Title: MGDG 34:2

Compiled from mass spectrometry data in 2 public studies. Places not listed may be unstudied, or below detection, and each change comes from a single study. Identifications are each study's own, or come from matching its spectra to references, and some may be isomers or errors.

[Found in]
- leaf (Arabidopsis thaliana)	1 study
- cultured cells (Streptococcus pyogenes)	1 study

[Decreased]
- Streptococcus pyogenes M28PF1 cultures in THY medium | FabT mutant vs wild type, grown in THY | 1.8-fold (n=4)
- leaves of hydroponically grown Arabidopsis thaliana Col-0 seedlings | nitrogen starvation (3 days) vs nitrogen-replete medium, wild type | 4.1-fold (n=4)